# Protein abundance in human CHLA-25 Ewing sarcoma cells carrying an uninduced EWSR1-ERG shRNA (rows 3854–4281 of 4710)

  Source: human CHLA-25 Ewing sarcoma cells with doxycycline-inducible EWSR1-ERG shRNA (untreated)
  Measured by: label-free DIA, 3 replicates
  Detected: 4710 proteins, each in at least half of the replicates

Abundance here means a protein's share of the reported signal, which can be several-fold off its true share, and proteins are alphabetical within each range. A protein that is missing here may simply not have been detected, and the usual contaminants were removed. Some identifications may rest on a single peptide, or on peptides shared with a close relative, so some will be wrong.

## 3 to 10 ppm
Gene name	Protein name
A1BG	Alpha-1B-glycoprotein
AATF	Protein AATF
ABAT	4-aminobutyrate aminotransferase, mitochondrial
ABCC9	ATP-binding cassette sub-family C member 9
ABHD11	sn-1-specific diacylglycerol lipase ABHD11
ABHD16A	Phosphatidylserine lipase ABHD16A
ABI2	Abl interactor 2
ABRACL	Costars family protein ABRACL
ACTB	Actin, cytoplasmic 1
ACYP1	Acylphosphatase-1
ADA	Adenosine deaminase
ADAP2	Arf-GAP with dual PH domain-containing protein 2
ADGRA3	Adhesion G protein-coupled receptor A3
ADPRH	ADP-ribosylhydrolase ARH1
AGPAT5	1-acyl-sn-glycerol-3-phosphate acyltransferase epsilon
AKAP1	A-kinase anchor protein 1, mitochondrial
ALDH5A1	Succinate-semialdehyde dehydrogenase, mitochondrial
ALG12	Dol-P-Man:Man(7)GlcNAc(2)-PP-Dol alpha-1,6-mannosyltransferase
ALG6	Dolichyl pyrophosphate Man9GlcNAc2 alpha-1,3-glucosyltransferase
ANGEL2	Protein angel homolog 2
ANKRD60	Ankyrin repeat domain-containing protein 60
AP1S1	AP-1 complex subunit sigma-1A
APIP	Methylthioribulose-1-phosphate dehydratase
ARF3	ADP-ribosylation factor 3
ARFIP2	Arfaptin-2
ARG2	Arginase-2, mitochondrial
ARHGEF15	Rho guanine nucleotide exchange factor 15
ARHGEF6	Rho guanine nucleotide exchange factor 6
ARR3	Arrestin-C
ASL	Argininosuccinate lyase
ASXL2	Putative Polycomb group protein ASXL2
ATP2B3	Plasma membrane calcium-transporting ATPase 3
AUP1	Lipid droplet-regulating VLDL assembly factor AUP1
AVL9	Late secretory pathway protein AVL9 homolog
B3GAT3	Galactosylgalactosylxylosylprotein 3-beta-glucuronosyltransferase 3
B3GLCT	Beta-1,3-glucosyltransferase
BET1	BET1 homolog
BLOC1S2	Biogenesis of lysosome-related organelles complex 1 subunit 2
BRAP	BRCA1-associated protein
BRAT1	Integrator complex assembly factor BRAT1
BRD2	Bromodomain-containing protein 2
BRK1	Protein BRICK1
BSDC1	BSD domain-containing protein 1
C2orf49	Ashwin
CAMK2G	Calcium/calmodulin-dependent protein kinase type II subunit gamma
CAMLG	Guided entry of tail-anchored proteins factor CAMLG
CARMIL2	Capping protein, Arp2/3 and myosin-I linker protein 2
CASP6	Caspase-6
CCDC97	Coiled-coil domain-containing protein 97
CCNB1	G2/mitotic-specific cyclin-B1
CD101	Immunoglobulin superfamily member 2
CD151	CD151 antigen
CD320	CD320 antigen
CDC42EP1	Cdc42 effector protein 1
CDK12	Cyclin-dependent kinase 12
CDK13	Cyclin-dependent kinase 13
CDKN2AIPNL	CDKN2AIP N-terminal-like protein
CGGBP1	CGG triplet repeat-binding protein 1
CHD1	Chromodomain-helicase-DNA-binding protein 1
CHM	Rab proteins geranylgeranyltransferase component A 1
CHUK	Inhibitor of nuclear factor kappa-B kinase subunit alpha
CIAO2A	Cytosolic iron-sulfur assembly component 2A
CLCN7	H(+)/Cl(-) exchange transporter 7
CLMN	Calmin
CLP1	Polyribonucleotide 5'-hydroxyl-kinase Clp1
CLTB	Clathrin light chain B
CMSS1	Protein CMSS1
CMTM3	CKLF-like MARVEL transmembrane domain-containing protein 3
CMTR1	Cap-specific mRNA (nucleoside-2'-O-)-methyltransferase 1
CNOT11	CCR4-NOT transcription complex subunit 11
CNPY4	Protein canopy homolog 4
COG1	Conserved oligomeric Golgi complex subunit 1
COG3	Conserved oligomeric Golgi complex subunit 3
COMMD7	COMM domain-containing protein 7
COX15	Heme A synthase COX15
CPNE4	Copine-4
CPQ	Carboxypeptidase Q
CRELD2	Protein disulfide isomerase CRELD2
CSNK1E	Casein kinase I isoform epsilon
CTIF	CBP80/20-dependent translation initiation factor
CUL7	Cullin-7
CWC22	Pre-mRNA-splicing factor CWC22 homolog
CWF19L2	CWF19-like protein 2
CXCR4	C-X-C chemokine receptor type 4
DCAF13	DDB1- and CUL4-associated factor 13
DCAF8	DDB1- and CUL4-associated factor 8
DCAKD	Dephospho-CoA kinase domain-containing protein
DCP1B	mRNA-decapping enzyme 1B
DCTN5	Dynactin subunit 5
DDX10	Probable ATP-dependent RNA helicase DDX10
DEGS1	Sphingolipid delta(4)-desaturase DES1
DNAJC12	DnaJ homolog subfamily C member 12
DNMT3A	DNA (cytosine-5)-methyltransferase 3A
DOP1B	Protein DOP1B
DPY19L1	Protein C-mannosyl-transferase DPY19L1
DSG2	Desmoglein-2
DUSP23	Dual specificity protein phosphatase 23
DYNLL2	Dynein light chain 2, cytoplasmic
ECD	Protein ecdysoneless homolog
ECI2	Enoyl-CoA delta isomerase 2
EHD4	EH domain-containing protein 4
EIF1AX	Eukaryotic translation initiation factor 1A, X-chromosomal
EIF4EBP1	Eukaryotic translation initiation factor 4E-binding protein 1
ELOA	Elongin-A
EMP3	Epithelial membrane protein 3
ENDOD1	Endonuclease domain-containing 1 protein
ENY2	Transcription and mRNA export factor ENY2
EPHA4	Ephrin type-A receptor 4
EPHB2	Ephrin type-B receptor 2
EPM2AIP1	EPM2A-interacting protein 1
ERC2	ERC protein 2
ESCO2	N-acetyltransferase ESCO2
F13A1	Coagulation factor XIII A chain
FAM114A2	Protein FAM114A2
FAM20A	Pseudokinase FAM20A
FAM3C	Protein FAM3C
FBRSL1	Fibrosin-1-like protein
FBXL18	F-box/LRR-repeat protein 18
FBXW2	F-box/WD repeat-containing protein 2
FCSK	L-fucose kinase
FGD1	FYVE, RhoGEF and PH domain-containing protein 1
FHIP2A	FHF complex subunit HOOK interacting protein 2A
FIBP	Acidic fibroblast growth factor intracellular-binding protein
FKBP15	FK506-binding protein 15
FKBP7	Peptidyl-prolyl cis-trans isomerase FKBP7
FKBP9	Peptidyl-prolyl cis-trans isomerase FKBP9
FLRT2	Leucine-rich repeat transmembrane protein FLRT2
FNBP4	Formin-binding protein 4
FOXRED1	FAD-dependent oxidoreductase domain-containing protein 1
FRMPD3	FERM and PDZ domain-containing protein 3
FUNDC2	FUN14 domain-containing protein 2
FYCO1	FYVE and coiled-coil domain-containing protein 1
G6PC3	Glucose-6-phosphatase 3
GADD45GIP1	Large ribosomal subunit protein mL64
GAS2	Growth arrest-specific protein 2
GIMAP8	GTPase IMAP family member 8
GINS3	DNA replication complex GINS protein PSF3
GLIPR2	Golgi-associated plant pathogenesis-related protein 1
GLRX	Glutaredoxin-1
GLRX5	Glutaredoxin-related protein 5, mitochondrial
GLTP	Glycolipid transfer protein
GNPAT	Dihydroxyacetone phosphate acyltransferase
GOLGA7	Golgin subfamily A member 7
GOPC	Golgi-associated PDZ and coiled-coil motif-containing protein
GOSR1	Golgi SNAP receptor complex member 1
GPC4	Glypican-4
GPN1	GPN-loop GTPase 1
GPN3	GPN-loop GTPase 3
GPRIN1	G protein-regulated inducer of neurite outgrowth 1
GSTA2	Glutathione S-transferase A2
GSTA3	Glutathione S-transferase A3
GSTZ1	Maleylacetoacetate isomerase
GTF2E2	Transcription initiation factor IIE subunit beta
H1-1	Histone H1.1
H1-2	Histone H1.2
H1-3	Histone H1.3
HAX1	HCLS1-associated protein X-1
HDAC3	Histone deacetylase 3
HECW2	E3 ubiquitin-protein ligase HECW2
HINT2	Adenosine 5'-monophosphoramidase HINT2
HMGN4	High mobility group nucleosome-binding domain-containing protein 4
HMGXB3	HMG domain-containing protein 3
HPF1	Histone PARylation factor 1
HS1BP3	HCLS1-binding protein 3
HS2ST1	Heparan sulfate 2-O-sulfotransferase 1
HS6ST2	Heparan-sulfate 6-O-sulfotransferase 2
HSD17B11	Estradiol 17-beta-dehydrogenase 11
HSP90AA5P	Putative heat shock protein HSP 90-alpha A5
IFI35	Interferon-induced 35 kDa protein
IGF1R	Insulin-like growth factor 1 receptor
IGFBP2	Insulin-like growth factor-binding protein 2
IMP4	U3 small nucleolar ribonucleoprotein protein IMP4
INTS11	Integrator complex subunit 11
IREB2	Iron-responsive element-binding protein 2
ITGAV	Integrin alpha-V
IVNS1ABP	Influenza virus NS1A-binding protein
KAT2B	Histone acetyltransferase KAT2B
KATNA1	Katanin p60 ATPase-containing subunit A1
KBTBD11	Kelch repeat and BTB domain-containing protein 11
KIF21B	Kinesin-like protein KIF21B
KLB	Beta-klotho
KNTC1	Kinetochore-associated protein 1
KRAS	GTPase KRas
LAMTOR4	Ragulator complex protein LAMTOR4
LEG1	Protein LEG1 homolog
LENG8	Leukocyte receptor cluster member 8
LEO1	RNA polymerase-associated protein LEO1
LEPROTL1	Leptin receptor overlapping transcript-like 1
LHPP	Phospholysine phosphohistidine inorganic pyrophosphate phosphatase
LIPA	Lysosomal acid lipase/cholesteryl ester hydrolase
LSM1	U6 snRNA-associated Sm-like protein LSm1
LSM6	U6 snRNA-associated Sm-like protein LSm6
LSR	Lipolysis-stimulated lipoprotein receptor
LTBR	Tumor necrosis factor receptor superfamily member 3
LYPLAL1	Lysophospholipase-like protein 1
LYSMD2	LysM and putative peptidoglycan-binding domain-containing protein 2
MACO1	Macoilin
MAIP1	m-AAA protease-interacting protein 1, mitochondrial
MALSU1	Mitochondrial assembly of ribosomal large subunit protein 1
MANBA	Beta-mannosidase
MANF	Mesencephalic astrocyte-derived neurotrophic factor
MAOA	Amine oxidase [flavin-containing] A
MAP3K7	Mitogen-activated protein kinase kinase kinase 7
MAST2	Microtubule-associated serine/threonine-protein kinase 2
MBNL1	Muscleblind-like protein 1
MCRS1	Microspherule protein 1
MEAK7	MTOR-associated protein MEAK7
MED1	Mediator of RNA polymerase II transcription subunit 1
MED15	Mediator of RNA polymerase II transcription subunit 15
METTL14	N(6)-adenosine-methyltransferase non-catalytic subunit METTL14
MFAP4	Microfibril-associated glycoprotein 4
MGAM2	Probable maltase-glucoamylase 2
Mgu	Uroporphyrinogen-III synthase
MIB2	E3 ubiquitin-protein ligase MIB2
MIOS	GATOR2 complex protein MIOS
MIX23	Protein MIX23
MOB2	MOB kinase activator 2
MRGBP	MRG/MORF4L-binding protein
MRPL27	Large ribosomal subunit protein bL27m
MRPL34	Large ribosomal subunit protein bL34m
MRPL53	Large ribosomal subunit protein mL53
MRPL55	Large ribosomal subunit protein mL55
MTFP1	Mitochondrial fission process protein 1
MTMR2	Phosphatidylinositol-3,5-bisphosphate 3-phosphatase MTMR2
MTSS2	Protein MTSS 2
MTX2	Metaxin-2
MVB12A	Multivesicular body subunit 12A
MYCBP2	E3 ubiquitin-protein ligase MYCBP2
MYO1A	Unconventional myosin-Ia
NAA35	N-alpha-acetyltransferase 35, NatC auxiliary subunit
NAB2	NGFI-A-binding protein 2
NAXD	ATP-dependent (S)-NAD(P)H-hydrate dehydratase
NCOA4	Nuclear receptor coactivator 4
NCOR1	Nuclear receptor corepressor 1
NDUFA5	NADH dehydrogenase [ubiquinone] 1 alpha subcomplex subunit 5
NDUFA7	NADH dehydrogenase [ubiquinone] 1 alpha subcomplex subunit 7
NEU1	Sialidase-1
NHSL3	NHS-like protein 3
NLRP2	NACHT, LRR and PYD domains-containing protein 2
NMD3	60S ribosomal export protein NMD3
NME4	Nucleoside diphosphate kinase, mitochondrial
NOL12	Nucleolar protein 12
NOL7	U3 small nucleolar RNA-associated protein NOL7
NOMO1	BOS complex subunit NOMO1
NOMO2	BOS complex subunit NOMO2
NOP16	Nucleolar protein 16
NOP9	Nucleolar protein 9
NPC1	NPC intracellular cholesterol transporter 1
NRAS	GTPase NRas
NT5DC3	5'-nucleotidase domain-containing protein 3
NXT2	NTF2-related export protein 2
OARD1	ADP-ribose glycohydrolase OARD1
ODF2	Outer dense fiber protein 2
OSBPL11	Oxysterol-binding protein-related protein 11
OSTF1	Osteoclast-stimulating factor 1
OTULIN	Ubiquitin thioesterase otulin
PACS1	Phosphofurin acidic cluster sorting protein 1
PALM	Paralemmin-1
PALS1	Protein PALS1
PAM16	Mitochondrial import inner membrane translocase subunit TIM16
PANK2	Pantothenate kinase 2, mitochondrial
PAPSS2	Bifunctional 3'-phosphoadenosine 5'-phosphosulfate synthase 2
PARD3B	Partitioning defective 3 homolog B
PARD6B	Partitioning defective 6 homolog beta
PBLD	Phenazine biosynthesis-like domain-containing protein
PCYT2	Ethanolamine-phosphate cytidylyltransferase
PDE3A	cGMP-inhibited 3',5'-cyclic phosphodiesterase 3A
PDE4DIP	Myomegalin
PDE6D	Retinal rod rhodopsin-sensitive cGMP 3',5'-cyclic phosphodiesterase subunit delta
PDLIM2	PDZ and LIM domain protein 2
PDZD8	PDZ domain-containing protein 8
PEA15	Astrocytic phosphoprotein PEA-15
PFDN1	Prefoldin subunit 1
PHAX	Phosphorylated adapter RNA export protein
PHRF1	PHD and RING finger domain-containing protein 1
PIGS	GPI-anchor transamidase component PIGS
PIP4P1	Type 1 phosphatidylinositol 4,5-bisphosphate 4-phosphatase
PLTP	Phospholipid transfer protein
POGLUT1	Protein O-glucosyltransferase 1
POLR2L	DNA-directed RNA polymerases I, II, and III subunit RPABC5
POLRMT	DNA-directed RNA polymerase, mitochondrial
POP4	Ribonuclease P protein subunit p29
POP7	Ribonuclease P protein subunit p20
POTEJ	POTE ankyrin domain family member J
PPP1R16B	Protein phosphatase 1 regulatory inhibitor subunit 16B
PPP1R2	Protein phosphatase inhibitor 2
PPP1R9B	Neurabin-2
PPP3CB	Serine/threonine-protein phosphatase 2B catalytic subunit beta isoform
PRMT7	Protein arginine N-methyltransferase 7
PRUNE1	Exopolyphosphatase PRUNE1
PSMG3	Proteasome assembly chaperone 3
PSTPIP1	Proline-serine-threonine phosphatase-interacting protein 1
PTDSS1	Phosphatidylserine synthase 1
PTEN	Phosphatidylinositol 3,4,5-trisphosphate 3-phosphatase and dual-specificity protein phosphatase PTEN
PTPN2	Tyrosine-protein phosphatase non-receptor type 2
PTPN9	Tyrosine-protein phosphatase non-receptor type 9
PTRHD1	Putative peptidyl-tRNA hydrolase PTRHD1
R3HDM1	R3H domain-containing protein 1
RAB22A	Ras-related protein Rab-22A
RAB23	Ras-related protein Rab-23
RAB2B	Ras-related protein Rab-2B
RABEPK	Rab9 effector protein with kelch motifs
RABL3	Rab-like protein 3
RACGAP1	Rac GTPase-activating protein 1
RANBP6	Ran-binding protein 6
RAP2A	Ras-related protein Rap-2a
RASA1	Ras GTPase-activating protein 1
REEP4	Receptor expression-enhancing protein 4
RFX1	MHC class II regulatory factor RFX1
RGS3	Regulator of G-protein signaling 3
RMC1	Regulator of MON1-CCZ1 complex
RMND1	Required for meiotic nuclear division protein 1 homolog
RNASEH2C	Ribonuclease H2 subunit C
ROMO1	Reactive oxygen species modulator 1
RPAP1	RNA polymerase II-associated protein 1
RPIA	Ribose-5-phosphate isomerase
RPL36A	Large ribosomal subunit protein eL42
RPP40	Ribonuclease P protein subunit p40
RPS27L	Ribosomal protein eS27-like
RRAS	Ras-related protein R-Ras
RRP8	Ribosomal RNA-processing protein 8
RSRC1	Serine/Arginine-related protein 53
RWDD1	RWD domain-containing protein 1
RWDD4	RWD domain-containing protein 4
S100A9	Protein S100-A9
SAAL1	Protein SAAL1
SAP30BP	SAP30-binding protein
SCAF1	Splicing factor, arginine/serine-rich 19
SCD5	Stearoyl-CoA desaturase 5
SERINC1	Serine incorporator 1
SERPINB8	Serpin B8
SETD1A	Histone-lysine N-methyltransferase SETD1A
SETD3	Actin-histidine N-methyltransferase
SF3B5	Splicing factor 3B subunit 5
SHROOM2	Protein Shroom2
SIRT5	NAD-dependent protein deacylase sirtuin-5, mitochondrial
SKA3	Spindle and kinetochore-associated protein 3
SKP2	S-phase kinase-associated protein 2
SLC25A12	Electrogenic aspartate/glutamate antiporter SLC25A12, mitochondrial
SLC29A1	Equilibrative nucleoside transporter 1
SLC2A1	Solute carrier family 2, facilitated glucose transporter member 1
SLC30A7	Zinc transporter 7
SLC43A2	Large neutral amino acids transporter small subunit 4
SLC43A3	Equilibrative nucleobase transporter 1
SLC7A6OS	Probable RNA polymerase II nuclear localization protein SLC7A6OS
SMAD2	Mothers against decapentaplegic homolog 2
SMAP1	Stromal membrane-associated protein 1
SNAP29	Synaptosomal-associated protein 29
SNF8	Vacuolar-sorting protein SNF8
SNRNP27	U4/U6.U5 small nuclear ribonucleoprotein 27 kDa protein
SNRPG	Small nuclear ribonucleoprotein G
SPIN1	Spindlin-1
SPNS1	Protein spinster homolog 1
SPTY2D1	Protein SPT2 homolog
SRFBP1	Serum response factor-binding protein 1
SRGAP2	SLIT-ROBO Rho GTPase-activating protein 2
SSC5D	Soluble scavenger receptor cysteine-rich domain-containing protein SSC5D
STK11IP	Serine/threonine-protein kinase 11-interacting protein
SUCO	SUN domain-containing ossification factor
SUMO2	Small ubiquitin-related modifier 2
SYNGR2	Synaptogyrin-2
SYT1	Synaptotagmin-1
SYT15	Synaptotagmin-15
TACC1	Transforming acidic coiled-coil-containing protein 1
TACC3	Transforming acidic coiled-coil-containing protein 3
TBC1D13	TBC1 domain family member 13
TBC1D17	TBC1 domain family member 17
TBK1	Serine/threonine-protein kinase TBK1
TCEAL4	Transcription elongation factor A protein-like 4
TCF12	Transcription factor 12
TCP11L1	T-complex protein 11-like protein 1
TGOLN2	Trans-Golgi network integral membrane protein 2
THAP11	THAP domain-containing protein 11
THOC7	THO complex subunit 7
TIGAR	Fructose-2,6-bisphosphatase TIGAR
TIMM13	Mitochondrial import inner membrane translocase subunit Tim13
TM7SF2	Delta(14)-sterol reductase TM7SF2
TMA7	Translation machinery-associated protein 7
TMED8	Protein TMED8
TMEM167A	Protein kish-A
TMEM256	Transmembrane protein 256
TMEM263	Transmembrane protein 263
TMEM41B	Transmembrane protein 41B
TMEM70	Transmembrane protein 70, mitochondrial
TMTC3	Protein O-mannosyl-transferase TMTC3
TNFAIP8	Tumor necrosis factor alpha-induced protein 8
TNXB	Tenascin-X
TOR1AIP2	Torsin-1A-interacting protein 2
TP53I11	Tumor protein p53-inducible protein 11
TPM2	Tropomyosin beta chain
TRAPPC1	Trafficking protein particle complex subunit 1
TRAPPC2L	Trafficking protein particle complex subunit 2-like protein
TRMT2A	tRNA (uracil-5-)-methyltransferase homolog A
TSPAN3	Tetraspanin-3
TSPAN6	Tetraspanin-6
TSSC4	U5 small nuclear ribonucleoprotein TSSC4
TTC38	Tetratricopeptide repeat protein 38
TTI2	TELO2-interacting protein 2
TTK	Dual specificity protein kinase TTK
TUBGCP6	Gamma-tubulin complex component 6
TXN2	Thioredoxin, mitochondrial
UBA52	Ubiquitin-ribosomal protein eL40 fusion protein
UBE2D2	Ubiquitin-conjugating enzyme E2 D2
UBE2J1	Ubiquitin-conjugating enzyme E2 J1
UQCC1	Ubiquinol-cytochrome c reductase complex assembly factor 1
UQCRH	Cytochrome b-c1 complex subunit 6, mitochondrial
URB2	Unhealthy ribosome biogenesis protein 2 homolog
USP54	Ubiquitin carboxyl-terminal hydrolase 54
UXT	Protein UXT
VAMP2	Vesicle-associated membrane protein 2
VCPIP1	Deubiquitinating protein VCPIP1
VIPAS39	Spermatogenesis-defective protein 39 homolog
VPS50	Syndetin
WASHC2C	WASH complex subunit 2C
WDR74	WD repeat-containing protein 74
WDR75	WD repeat-containing protein 75
WFS1	Wolframin
XXYLT1	Xyloside xylosyltransferase 1
YIF1B	Protein YIF1B
YIPF5	Protein YIPF5
YIPF6	Protein YIPF6
YY1	Transcriptional repressor protein YY1
ZDHHC18	Palmitoyltransferase ZDHHC18
ZFC3H1	Zinc finger C3H1 domain-containing protein
ZFPL1	Zinc finger protein-like 1
ZMYM4	Zinc finger MYM-type protein 4
ZNF593	Zinc finger protein 593
ZSCAN20	Zinc finger and SCAN domain-containing protein 20